== Programmed cell death 10 (PDCD10), Sus scrofa [F2Z5R5] ==

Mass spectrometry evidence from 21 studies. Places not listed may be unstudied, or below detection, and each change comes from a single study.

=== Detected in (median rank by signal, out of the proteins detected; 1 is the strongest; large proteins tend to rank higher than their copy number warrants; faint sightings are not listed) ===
- lung  rank 710 of 4600 (1 study)
- pancreatic ductal organoids  rank 1200 of 8300 (1 study)
- stomach fundus  rank 850 of 2400 (1 study)
- lung  rank 1200 of 4200 (2 studies, 1100 to 1200)
- ileum  rank 1100 of 3300 (1 study)
- pancreas  rank 1600 of 6500 (2 studies, 1500 to 1700)
- jejunum  rank 1200 of 3500 (1 study)
- duodenum  rank 1200 of 3500 (1 study)
- lung lower lobe  rank 1300 of 3200 (1 study)
- cecum  rank 1400 of 3500 (1 study)
- liver  rank 1800 of 5600 (1 study)
- lung upper lobe  rank 1400 of 2900 (1 study)
- IPEC-J2 cells (Sus scrofa with Salmonella enterica)  rank 1200 of 2100 (1 study)
- stomach pylorus  rank 1600 of 3000 (1 study)
- cerebral cortex  rank 1900 of 4600 (1 study)
- airway leukocytes  rank 1400 of 2400 (1 study)
- IPEC-J2 cells  rank 1300 of 2000 (1 study)
- peripheral blood mononuclear cells  rank 1600 of 2800 (1 study)
- caudate nucleus  rank 2200 of 5100 (1 study)
- longissimus dorsi muscle  rank 2200 of 5100 (1 study)
- pituitary gland  rank 2400 of 6400 (1 study)
- right atrium  rank 2200 of 5200 (1 study)
- anterior pituitary cells  rank 2500 of 6400 (1 study)
- left atrium  rank 2300 of 5200 (1 study)
- left ventricle  rank 2500 of 5000 (1 study)
- proximal colon  rank 2100 of 3500 (1 study)
- kidney  rank 2100 of 3300 (1 study)
- skeletal muscle  rank 2000 of 3000 (1 study)
- distal colon  rank 2100 of 3200 (1 study)
- heart left ventricle  rank 2200 of 3500 (1 study)
- right ventricle  rank 3000 of 5000 (1 study)
- endometrium  rank 3500 of 5100 (1 study)

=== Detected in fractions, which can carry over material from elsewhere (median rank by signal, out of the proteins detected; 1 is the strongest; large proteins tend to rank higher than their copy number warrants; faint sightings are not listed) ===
- seminal plasma, extracellular vesicles  rank 270 of 1700 (1 study)